**Rattus norvegicus Ago3 – Protein argonaute-3 [F1LUS2]**

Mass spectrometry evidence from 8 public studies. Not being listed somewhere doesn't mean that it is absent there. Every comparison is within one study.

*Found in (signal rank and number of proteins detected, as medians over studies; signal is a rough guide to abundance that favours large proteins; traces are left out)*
• spinal cord | rank 2900 of 6700 (2 studies, 1600 to 4200)
• INS-1E cells | rank 3700 of 10000 (1 study)
• heart | rank 3800 of 6500 (2 studies, 3400 to 4300)
• neurointermediate lobe of pituitary | rank 4500 of 7800 (1 study)
• hippocampus | rank 5700 of 8500 (2 studies, 5200 to 6200)

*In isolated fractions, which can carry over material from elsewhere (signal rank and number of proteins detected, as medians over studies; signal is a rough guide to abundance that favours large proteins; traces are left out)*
• INS-1E cells, nucleus | rank 2500 of 9300 (1 study)

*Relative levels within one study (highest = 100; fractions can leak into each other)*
• fractions of INS-1E cells: nucleus 100, whole 54, cytoplasm 53, membranes 39

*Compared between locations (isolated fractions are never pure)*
• Rattus norvegicus INS-1E cells; membrane fraction vs total lysate: 1.7x lower (n=3)
• Rattus norvegicus INS-1E cells; nucleus vs total lysate: 1.8x higher (n=3)